Title: Ras-related protein RABF2a (RABF2A), Arabidopsis thaliana [P31582]

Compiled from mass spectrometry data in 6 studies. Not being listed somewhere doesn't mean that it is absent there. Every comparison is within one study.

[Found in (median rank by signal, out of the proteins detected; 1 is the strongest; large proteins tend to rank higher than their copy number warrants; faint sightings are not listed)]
* seed: rank 2500 of 7800 (1 study)
* dry seed: rank 1600 of 2800 (1 study)
* seedling: rank 2700 of 5700 (2 studies, 2600 to 2900)
* whole plant: rank 5300 of 10000 (1 study)

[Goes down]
* 24 h white light vs 0 h (etiolated) — whole seedlings of Arabidopsis thaliana Col-0 grown 3 days in the dark — 1.5-fold (n=3)
* 48 h white light vs 0 h (etiolated) — whole seedlings of Arabidopsis thaliana Col-0 grown 3 days in the dark — 1.7-fold (n=3)
* 72 h white light vs 0 h (etiolated) — whole seedlings of Arabidopsis thaliana Col-0 grown 3 days in the dark — 2.3-fold (n=3)
* 96 h white light vs 0 h (etiolated) — whole seedlings of Arabidopsis thaliana Col-0 grown 3 days in the dark — 2.3-fold (n=3)
* nitrogen starvation vs control with nitrogen, in atg7 knockout — Arabidopsis thaliana plants — 1.9-fold (n=4)